# Mus musculus Tyr (Tyrosinase) [P11344]

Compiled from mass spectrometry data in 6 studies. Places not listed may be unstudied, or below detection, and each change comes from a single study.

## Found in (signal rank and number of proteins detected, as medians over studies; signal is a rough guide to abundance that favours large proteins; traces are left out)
- B16 cells; no. 2100 of 5600 (1 study)
- lung tumor; no. 2600 of 5500 (1 study)
- cancer-associated fibroblasts; no. 2700 of 5500 (1 study)

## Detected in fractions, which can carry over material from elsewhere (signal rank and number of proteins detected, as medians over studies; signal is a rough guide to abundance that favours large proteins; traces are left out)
- B16-F10 cells, extracellular vesicles; no. 81 of 1400 (2 studies, 48 to 110)
- B16-F1 cells, extracellular vesicles; no. 100 of 1500 (1 study)
- B16-F1R2 cells, extracellular vesicles; no. 190 of 1500 (1 study)
- cancer-associated fibroblasts, culture medium; no. 290 of 3400 (1 study)
- Melan-A cells, extracellular vesicles; no. 220 of 830 (1 study)

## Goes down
- allograft tumors of mouse melanoma cells grown in C57BL/6 mice | Ndufs4 knockout vs non-targeting control | 3.6× (n=4)